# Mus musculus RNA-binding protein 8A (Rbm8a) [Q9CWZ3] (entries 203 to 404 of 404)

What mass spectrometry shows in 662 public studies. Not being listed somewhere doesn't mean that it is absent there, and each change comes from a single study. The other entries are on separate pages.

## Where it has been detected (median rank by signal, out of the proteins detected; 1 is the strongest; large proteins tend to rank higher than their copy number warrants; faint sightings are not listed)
• hippocampal neurons; no. 2200 of 7300 (2 studies)
• Pfa1 embryonic fibroblasts; no. 1100 of 1900 (1 study)
• astrocytes; no. 2100 of 6800 (2 studies, 670 to 3600)
• lens; no. 1400 of 3100 (2 studies, 1200 to 1700)
• 4-cell embryo; no. 1600 of 3600 (2 studies, 1300 to 1800)
• submandibular gland; no. 1600 of 3900 (1 study)
• muscle; no. 1600 of 3500 (2 studies, 1200 to 1900)
• adipose tissue; no. 2100 of 6500 (1 study)
• ileum; no. 2100 of 6100 (1 study)
• NSC-34 cells; no. 2100 of 6300 (1 study)
• primary hepatocytes; no. 1900 of 4900 (2 studies, 750 to 3000)
• synovial fluid cells; no. 1500 of 3100 (1 study)
• frontal cortex; no. 2000 of 5400 (2 studies, 1500 to 2500)
• spinal cord; no. 1600 of 3300 (3 studies, 1400 to 1900)
• kidney; no. 2100 of 5500 (22 studies, middle half 1600 to 2300)
• sciatic nerve; no. 2300 of 6400 (5 studies, 1900 to 4100)
• diaphragm; no. 2200 of 6100 (1 study)
• liver; no. 2000 of 5200 (67 studies, middle half 1700 to 2500)
• left atrium; no. 2100 of 5300 (2 studies, 1400 to 2800)
• subcutaneous white adipose tissue; no. 2200 of 6100 (3 studies, 1900 to 2700)
• oocytes; no. 1700 of 3600 (5 studies, 740 to 2100)
• cerebral cortex; no. 2200 of 5600 (12 studies, middle half 1400 to 2900)
• hepatocytes; no. 1800 of 3900 (5 studies, 540 to 2800)
• alveolar type 2 cells; no. 1800 of 3700 (1 study)
• subcutaneous adipose tissue; no. 2300 of 6200 (2 studies, 1300 to 3300)
• lung fibroblasts; no. 2400 of 7100 (1 study)
• reprogrammed hepatocytes; no. 1800 of 3800 (1 study)
• right atrium; no. 2200 of 5500 (2 studies, 1400 to 2900)
• soleus muscle; no. 2000 of 4800 (5 studies, 1300 to 3500)
• midbrain; no. 2100 of 5100 (1 study)
• spinal cord neural stem cells; no. 2200 of 5400 (1 study)
• aorta; no. 2000 of 4400 (3 studies, 1700 to 2300)
• cecum; no. 1900 of 4200 (1 study)
• brainstem; no. 2100 of 5000 (2 studies, 1500 to 2700)
• distal colon; no. 2300 of 6000 (1 study)
• kidney (Mus musculus with Mouse kidney parvovirus); no. 1400 of 2100 (1 study)
• pericytes; no. 2200 of 5000 (1 study)
• muscle-tendon junction; no. 1800 of 3400 (1 study)
• N9 microglia; no. 2400 of 6300 (1 study)
• heart left ventricle; no. 2000 of 4000 (2 studies, 1400 to 2500)
• cecal submucosal edema; no. 1400 of 2100 (1 study)
• brain; no. 2400 of 5900 (30 studies, middle half 1900 to 2800)
• brown adipose tissue; no. 2300 of 5300 (6 studies, 1900 to 2700)
• proximal colon; no. 2400 of 5900 (1 study)
• LLC cells; no. 2300 of 5500 (1 study)
• cortical neurons (Mus musculus with West Nile virus); no. 2200 of 4800 (1 study)
• hypothalamus; no. 2500 of 6300 (5 studies, 1800 to 3600)
• skeletal muscle; no. 2000 of 3800 (7 studies, 840 to 2900)
• MII oocytes; no. 2100 of 4200 (2 studies, 1500 to 2600)
• reticulocytes; no. 1600 of 2500 (1 study)
• tendon; no. 1900 of 3600 (1 study)
• GT1-7 cells; no. 2000 of 3700 (1 study)
• circle of Willis; no. 2000 of 4000 (1 study)
• bone marrow-derived dendritic cells (Mus musculus with Murine coronavirus); no. 1600 of 2600 (1 study)
• heart; no. 2200 of 4600 (19 studies, middle half 1800 to 2400)
• cortico-hippocampal neurons; no. 2000 of 3800 (1 study)
• lens fiber cells; no. 1600 of 2400 (1 study)
• Y1 cells; no. 2000 of 3400 (1 study)
• hippocampal graft (Homo sapiens with Mus musculus); no. 3000 of 7600 (1 study)
• hippocampus; no. 2400 of 4800 (23 studies, middle half 1900 to 2700)
• gastrocnemius muscle; no. 2200 of 4100 (3 studies, 1400 to 2800)
• saliva; no. 1800 of 2700 (1 study)
• tibialis anterior muscle; no. 1900 of 3000 (1 study)
• cardiomyocytes; no. 2700 of 5800 (2 studies, 2400 to 2900)
• gastric epithelial cells; no. 2400 of 4400 (1 study)
• cortex; no. 2400 of 4200 (1 study)
• intestinal crypts; no. 2200 of 3800 (2 studies, 2000 to 2400)
• colon epithelial cells; no. 2500 of 4700 (5 studies, 960 to 3500)
• forepaw; no. 2200 of 3500 (1 study)
• striatum; no. 2800 of 5700 (7 studies, 1600 to 5600)
• thalamus; no. 3600 of 8800 (1 study)
• fetal liver HSPCs; no. 2400 of 3800 (1 study)
• right ventricle; no. 2700 of 4900 (3 studies, 2200 to 3000)
• full-grown oocytes; no. 2300 of 3400 (1 study)
• cortical astrocytes; no. 3200 of 6500 (1 study)
• kidney tubules; no. 3100 of 6100 (2 studies, 3000 to 3200)
• left ventricle; no. 2800 of 4900 (4 studies, 1900 to 3000)
• primary neurons; no. 3900 of 9200 (1 study)
• sperm; no. 2900 of 4600 (2 studies)
• prefrontal cortex; no. 3400 of 5600 (4 studies, 2600 to 3500)
• ML-1 cells; no. 3900 of 7000 (1 study)

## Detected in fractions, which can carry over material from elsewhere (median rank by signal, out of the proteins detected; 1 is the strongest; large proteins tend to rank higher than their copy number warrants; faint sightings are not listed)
• brain microvessels, microvascular fragments; no. 170 of 9100 (1 study)
• pluripotent stem cells, chromatin; no. 220 of 5600 (1 study)
• C2C12 cells, nucleus; no. 260 of 5800 (1 study)
• liver, pericentric heterochromatin; no. 160 of 2100 (1 study)
• leptotene/zygotene spermatocytes, chromatin; no. 170 of 1700 (1 study)
• pachytene/diplotene/diakinesis spermatocytes, chromatin; no. 200 of 2000 (1 study)
• stem cells, chromatin; no. 310 of 4300 (1 study)
• liver, nucleus; no. 270 of 2800 (1 study)
• brain, nucleus; no. 290 of 3100 (1 study)
• Neuro-2a cells, insoluble fraction; no. 150 of 800 (1 study)
• early differentiated embryonic stem cells, chromatin; no. 450 of 4200 (1 study)
• retina outer nuclear layer, outer nuclear layer; no. 420 of 3200 (1 study)
• brain, pericentric heterochromatin; no. 430 of 2800 (1 study)
• embryonic stem cells, chromatin; no. 480 of 3500 (5 studies, 120 to 690)
• cortical cultures, culture medium; no. 420 of 2500 (1 study)
• cortical cultures, culture medium (Mus musculus with Human alphaherpesvirus 1); no. 430 of 2600 (1 study)
• embryonic fibroblasts, chromatin gradient fraction 3; no. 270 of 990 (1 study)
• mesothelial cells, membranes; no. 700 of 6000 (1 study)
• mesothelial cells, cytosol; no. 600 of 4200 (1 study)
• embryonic fibroblasts, chromatin gradient fraction 2; no. 410 of 1900 (1 study)
• bone marrow neutrophils, neutrophil extracellular traps (Mus musculus with SFTS virus); no. 660 of 4200 (1 study)
• embryonic stem cells, nucleus; no. 660 of 4200 (3 studies, 270 to 900)
• bone marrow neutrophils, neutrophil extracellular traps; no. 710 of 4600 (1 study)
• C2C12 cells, cytoplasm; no. 920 of 6900 (1 study)
• epiblast stem cells, chromatin; no. 700 of 4000 (1 study)
• pancreas, soluble fraction; no. 720 of 4000 (1 study)
• embryonic stem cells, nuclear extract; no. 670 of 3200 (2 studies, 640 to 690)
• embryonic stem cells, mitotic chromosomes; no. 680 of 3100 (1 study)
• neocortex, polysomes; no. 550 of 2000 (1 study)
• brain endothelial cells, culture medium; no. 580 of 2000 (1 study)
• primary hepatocytes, culture medium; no. 690 of 2900 (1 study)
• GT1-7 cells, mitochondria; no. 780 of 3400 (1 study)
• kidney, nuclear extract; no. 1100 of 7200 (1 study)
• pancreatic cancer cells, culture medium; no. 740 of 2800 (1 study)
• embryonic stem cells, cytosol; no. 810 of 3300 (1 study)
• frontal cortex, synaptosomes; no. 790 of 3000 (1 study)
• cortical neuron soma, soma; no. 1100 of 5800 (1 study)
• hepatic stellate cells, cytosol; no. 890 of 3100 (1 study)
• liver, nuclear extract; no. 1300 of 6500 (1 study)
• bone marrow, membranes; no. 1600 of 8500 (1 study)
• spinal cord, insoluble fraction; no. 1100 of 3800 (1 study)
• hepatic stellate cells, membranes; no. 1200 of 3900 (1 study)
• small intestinal epithelial cells, membranes; no. 1700 of 6400 (1 study)
• bone marrow, cytoplasm; no. 1800 of 7300 (1 study)
• lung, nuclear extract; no. 2100 of 7400 (1 study)

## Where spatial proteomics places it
• nucleus, non-chromatin; E14TG2a cells
• cytosol; RAW264.7 cells

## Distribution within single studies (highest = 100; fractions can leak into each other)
• liver 100, kidney 74, brain 49
• thymus 100, spleen 90, lung 40
• blastocyst 100, morula 63, 8-cell embryo 62, 4-cell embryo 50, down to MII oocytes 31
• liver pericentric heterochromatin 100, liver nucleus 59, brain nucleus 48, brain pericentric heterochromatin 27
• microglia 100, BV-2 cells 59, cultured microglia 41
• large intestine 100, liver 100, bone marrow 97, kidney 93, down to stomach 49
• paw skin 100, dorsal root ganglion 33, dorsal spinal cord 30, sciatic nerve 14
• fractions of neural stem cells: nucleus 100, cytosol 50, whole 35
• rod photoreceptors 100, retina 42, cone photoreceptors 35

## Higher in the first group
• activated vs naive [primary B cells from mouse lymph nodes]: 1.5x (n=3)
• blastocyst vs full-grown oocyte [blastocysts from C57BL/6J female x PWK/PhJ male mice, cultured in vitro from 8-cell embryos vs full-grown oocytes of C57BL/6J female mice]: 9.2x (n=2)
• lysolecithin lesion at 7 dpi vs no injection [corpus callosum of mice]: 1.6x (n=4)
• 4 weeks high-fat diet then 4 weeks chow vs 8 weeks regular chow [epididymal visceral white adipose tissue of mice]: 6.4x (n=5)
• RDEB vs wild type, 10 weeks old [forepaws of mice]: 2.7x (n=3)
• Bud23 knockout (Mck-Cre) vs Cre-negative littermate control [hearts of 26-day-old Bud23 fl/fl mice]: 2.2x (n=3)
• heterozygous Chchd10 mutant knock-in vs wild type [heart tissue of mice]: 1.4x (n=4)
• extracellular Kdo2-lipid A (1 ng/mL, 24 h) vs untreated [immortalized bone-marrow-derived macrophages from mice]: 2.9x (n=3)
• Pam3CSK4 priming then transfected Kdo2-lipid A vs untreated [immortalized bone-marrow-derived macrophages from mice]: 3.5x (n=3)
• Pam3CSK4 priming then transfected lipid IVa vs untreated [immortalized bone-marrow-derived macrophages from mice]: 3.3x (n=3)
• wild-type Citrobacter rodentium infection vs uninfected [intestinal epithelial cells isolated from the colon of mice]: 1.5x (n=2)
• unilateral ureteral obstruction vs sham operation [kidney of adult mice]: 2.2x (n=5)
• sepsis-associated acute kidney injury vs sepsis without kidney injury, both 24 h after LPS [kidney of adult male C57BL/6 mice]: 1.6x (n=6)
• postnatal day 30 vs postnatal day 1, wild type [whole lenses of postnatal day 30 C57BL/6J mice vs whole lenses of postnatal day 1 C57BL/6J mice]: 1.8x (n=3)
• corneal abrasion (18 h) vs basal, in Pax6+/+ mice [tears of adult female mice]: 1.7x (n=5)

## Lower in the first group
• 50 uM H2O2 for 12 h vs untreated [mouse 661W photoreceptor-derived cells]: 1.3x (n=3)
• Compound 27 Elovl1 inhibitor (7 days) vs vehicle [membrane fraction of bone marrow cells from INR leukemic mice co-cultured with bone marrow endothelial cells]: 4.4x (n=3)
• 4 weeks vs 1 week of age [brain of C57BL/6J mice]: 1.7x (n=9)
• CD3/CD28 activation for 48 h vs non-stimulated, empty vector [primary CD4+ T cells from mice transduced with an empty vector]: 1.8x (n=4)
• CD3/CD28 stimulation for 48 h vs not stimulated, Foxk1 knockout [CD8+ T cells from wild-type mice]: 1.7x (n=4)
• Ctu1 knockout vs control, both with 50 nM rapamycin [mouse EPP2 pancreatic cancer cells with doxycycline-induced Cas9]: 1.6x (n=5)
• Elp3 knockout vs control, both with 50 nM rapamycin [mouse EPP2 pancreatic cancer cells with doxycycline-induced Cas9]: 2.1x (n=5)
• 50 nM rapamycin (40 h) vs DMSO in Elp3 knockout cells [mouse EPP2 pancreatic cancer cells with doxycycline-induced Cas9]: 1.6x (n=5)
• 4 weeks vs 1 week of age [kidney of C57BL/6J mice]: 1.7x (n=10)
• 32 °C vs 37 °C, both in 350 mOsm/l medium [quiescent primary lung fibroblasts from mice, grown to confluence in culture]: 1.3x (n=2)
• postnatal day 15 vs day 10 [oocytes isolated from mouse ovaries]: 2.7x (n=6)
• 24 h 2D culture of primary hepatocytes vs whole liver [primary hepatocytes isolated from liver of adult male C57BL/6NTac mice and 2D-cultured vs liver of adult male C57BL/6NTac mice]: 2x (n=8)
• 14-week-old vs 4-week-old females [sciatic nerve of C57BL/6J mice]: 1.7x (n=3)
• activated (CD11a-positive) vs control (CD11a-negative) CD4+ T cells, in wild-type mice [flow-sorted splenic CD4+ T cells from Plasmodium chabaudi-infected mice at day 6 of infection]: 1.6x (n=3)
• smooth muscle-specific LRP1 knockout vs wild type [superior mesenteric artery of 14-week-old mice]: quantified only in wild type (n=4)

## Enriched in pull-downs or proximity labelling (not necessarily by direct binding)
• UV cross-linked vs non-cross-linked, R6/2 model [RNA-bound peptides from brain cells of 12-week-old wild-type and R6/2 Huntington's disease model mice]: quantified only in HD UV (n=5)
• anti-Menin pull-down vs control IgG pull-down [cerebral cortex of E18.5 mouse embryos]: 21x (n=2)
• anti-GR pull-down vs IgG pull-down, in wild-type cells [anti-GR ChIP pull-downs from mouse embryonic fibroblasts]: quantified only in wild-type GR (n=3)
• EdU pulse-chase (2 h) vs DMSO control with 2 h chase [streptavidin pull-downs of EdU-labelled DNA-bound proteins from murine polyomavirus-infected C57 mouse embryonic fibroblasts]: 3.4x (n=5)
• Mta3-FLAG pull-down vs untagged control pull-down, both after Mbd3 deletion [anti-FLAG pull-downs from nuclear extracts of mouse E14 embryonic stem cells]: quantified only in Mta3 bait Mbd3 deleted (n=3, technical repeats)
• emGFP-RBM15 pull-down (doxycycline-induced) vs uninduced control pull-down [anti-GFP pull-downs from nuclear extracts of mouse embryonic stem cells carrying inducible emGFP-RBM15]: 10x (n=2)
• FLAG-Eif4a2 isoform 1 pull-down vs empty FLAG vector [anti-FLAG pull-downs from Eif4a2-knockout mouse embryonic stem cells]: 17x (n=3)
• Morc3-3xFLAG pull-down vs untagged control pull-down [anti-FLAG pull-downs from crosslinked chromatin of mouse embryonic stem cells]: quantified only in Morc3-FLAG (n=3)
• TRF2 ChIP vs IgG ChIP [ChIP pull-downs of crosslinked chromatin from mouse R1E embryonic stem cells]: 2.1x (n=4)
• TRF2 ChIP vs IgG ChIP [ChIP pull-downs of crosslinked chromatin from mouse liver]: 13x (n=4)
• wild-type SFPQ pull-down vs empty vector [co-immunoprecipitations from mouse N2A cells expressing HA-tagged human SFPQ variants or empty vector]: 2.1x (n=4)
• altSFPQ pull-down vs empty vector [co-immunoprecipitations from mouse N2A cells expressing HA-tagged human SFPQ variants or empty vector]: 2.1x (n=4)
• wild-type SFPQ pull-down vs empty vector, both under oxidative stress [co-immunoprecipitations from mouse N2A cells expressing HA-tagged human SFPQ variants or empty vector]: 2.9x (n=4)
• NLS-truncated SFPQ pull-down vs empty vector, both under oxidative stress [co-immunoprecipitations from mouse N2A cells expressing HA-tagged human SFPQ variants or empty vector]: 2.4x (n=4)
• CHD1 antibody pull-down vs IgG control pull-down [anti-CHD1 pull-downs of crosslinked chromatin from mouse prostate adenocarcinoma epithelial cells vs anti-IgG pull-downs of crosslinked chromatin from mouse prostate adenocarcinoma epithelial cells]: 2.1x (n=2)

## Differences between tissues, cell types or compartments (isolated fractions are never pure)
• brain capillary fraction vs whole brain lysate [Mus musculus]: 2.2x higher (n=4)
• isolated brain endothelial cells vs full brain tissue [Mus musculus]: 4x higher (n=4)
• cerebellum vs hippocampus, males [Mus musculus synaptic membranes]: 3.1x higher (n=4)
• dentate gyrus granule cells vs CA pyramidal cells [Mus musculus]: 1.8x higher (n=2)
• Lgr5-high cells vs Lgr5-low cells [Mus musculus]: 1.5x higher (n=12)
• liver vs brain [Mus musculus]: 2x higher (n=2)
• lung vs kidney [Mus musculus]: quantified only in lung (n=3)
• lung vs liver, ZT7 [Mus musculus nuclear extract]: 1.8x lower (n=3)
• nucleus vs whole cell input [mouse neural stem cells]: 2.9x higher (n=4)
• nucleus vs cytosol [mouse neural stem cells]: 2x higher (n=4)
• sorted mast cells vs total peritoneal exudate cells [Mus musculus]: 1.7x lower (n=6)
• outer nuclear layer vs photoreceptor segments, in control mice [Mus musculus]: 4.1x higher (n=6)
• TIS vs parental cell lysate [Mus musculus T-cell blasts]: 5.9x lower (n=3)
• exosomes vs parental cell lysate [Mus musculus T-cell blasts]: 4.2x lower (n=3)

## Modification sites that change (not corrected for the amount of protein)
• S166 and/or S168 phosphorylation (Q9CWZ3): ErbB2 knock-in with ERRα knockout vs wild type [hearts of 15-week-old male FVB mice]: 49x lower (n=5)
• S42 phosphorylation (Q9CWZ3): pilocarpine-induced status epilepticus vs mock treatment, both 4 h after, diazepam given to both [hippocampus of adult male C57BL/6N mice]: 1.7x higher (n=4)
• S42 phosphorylation (Q9CWZ3): 32 °C vs 37 °C, both in 350 mOsm/l medium [quiescent primary lung fibroblasts from mice, grown to confluence in culture]: 1.4x lower (n=2)
• S56 phosphorylation (Q9CWZ3): chronic insulin vs untreated, both insulin-stimulated [mouse 3T3-L1 adipocytes differentiated in culture]: 1.6x higher (n=4)
• S56 phosphorylation (Q9CWZ3): ruxolitinib and EPO vs EPO alone, wild-type JAK2 [mouse Ba/F3 pro-B cells expressing JAK2]: 1.5x higher (n=4)
• S56 phosphorylation (Q9CWZ3): Fgfr2 lacking exon 18 overexpression vs GFP [mouse NMuMG mammary epithelial cells stably expressing the indicated construct]: quantified only in GFP control (n=4)